## Npdc1 – Neural proliferation differentiation and control protein 1 in Mus musculus [Q64322]

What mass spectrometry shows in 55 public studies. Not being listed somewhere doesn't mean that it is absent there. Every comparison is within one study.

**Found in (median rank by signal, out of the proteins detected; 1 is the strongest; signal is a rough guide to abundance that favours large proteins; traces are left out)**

• quadriceps muscle | rank 260 of 3100 (1 study)
• cerebrospinal fluid | rank 320 of 1100 (7 studies, 230 to 940)
• cultured hippocampal neurons | rank 1900 of 4400 (1 study)
• dorsal root ganglion | rank 2900 of 8800 (2 studies, 2800 to 3100)
• saliva | rank 1700 of 2700 (1 study)
• hippocampal neurons | rank 3200 of 8000 (1 study)
• pancreatic islets | rank 3600 of 8400 (3 studies, 2800 to 3900)
• cortex | rank 3700 of 6700 (1 study)
• hypothalamus | rank 3600 of 6300 (5 studies, 2700 to 4100)
• hippocampus | rank 3800 of 6800 (9 studies, middle half 3500 to 4200)
• neuroblastoma tumor | rank 4500 of 8200 (2 studies, 3600 to 5400)
• E0771 cells | rank 4000 of 6000 (1 study)
• cortical neurons | rank 4600 of 7700 (2 studies, 4100 to 5100)
• cerebral cortex | rank 4700 of 7200 (3 studies, 4200 to 5000)
• NIH-3T3 cells | rank 4600 of 6800 (1 study)
• primary neurons | rank 5300 of 9200 (1 study)
• brain | rank 4900 of 7500 (9 studies, middle half 4000 to 5100)
• hepatoma cells | rank 5400 of 8600 (1 study)
• visceral adipose tissue | rank 5600 of 8700 (1 study)
• striatum | rank 5600 of 8800 (1 study)
• subcutaneous adipose tissue | rank 5700 of 8700 (1 study)

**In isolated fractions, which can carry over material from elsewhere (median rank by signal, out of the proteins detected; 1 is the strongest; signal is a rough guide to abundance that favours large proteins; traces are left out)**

• B16-F1 cells, extracellular vesicles | rank 300 of 1500 (1 study)
• B16-F1R2 cells, extracellular vesicles | rank 370 of 1500 (1 study)
• B16-F10 cells, extracellular vesicles | rank 440 of 1500 (1 study)
• hippocampus, synaptosomes | rank 2000 of 8100 (1 study)
• cerebral cortex, synaptosomes | rank 2400 of 8100 (1 study)

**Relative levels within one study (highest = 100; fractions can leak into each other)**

• dorsal spinal cord 100, dorsal root ganglion 50

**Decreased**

• trametinib plus nintedanib (3 days) vs untreated — secreted proteins in concentrated culture supernatant of mouse 9091 pancreatic cancer cells — 3.4x (n=3)
• trametinib plus nintedanib (7 days) vs untreated — secreted proteins in concentrated culture supernatant of mouse 9091 pancreatic cancer cells — quantified only in 9091 control (n=3)
• A30P alpha-synuclein transgenic vs wild type, at 18 months of age — cerebrospinal fluid of mice — 1.5x (n=6)
• 18 months vs 3 months of age, A30P transgenic — cerebrospinal fluid of mice — 1.6x (n=6)
• Tmed6 knockdown vs control — mouse MIN6 pancreatic beta-cells — 1.6x (n=4)

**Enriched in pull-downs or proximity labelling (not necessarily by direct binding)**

• LysoTag lysosome IP vs mock IP, wild-type VPS35 — anti-HA pull-downs from immortalized mouse embryonic fibroblasts — quantified only in WT lysosome IP (n=6)
• LysoTag lysosome IP vs mock IP, VPS35 D620N — anti-HA pull-downs from immortalized mouse embryonic fibroblasts — quantified only in D620N lysosome IP (n=6)

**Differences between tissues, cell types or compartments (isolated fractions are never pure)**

• dorsal spinal cord vs dorsal root ganglia — Mus musculus — 2x higher (n=6)

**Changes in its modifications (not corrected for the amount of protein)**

• T119 O-GalNAc glycosylation (Q64322): Galnt3 knockout vs wild type — submandibular gland of six-month-old male mice — 1.5x lower (n=2)
• T136 O-GalNAc glycosylation (Q64322): Galnt3 knockout vs wild type — submandibular gland of six-month-old female mice — 1.3x lower (n=2)
• T136 O-GalNAc glycosylation (Q64322): Galnt3 knockout vs wild type — submandibular gland of six-month-old male mice — 1.5x lower (n=2)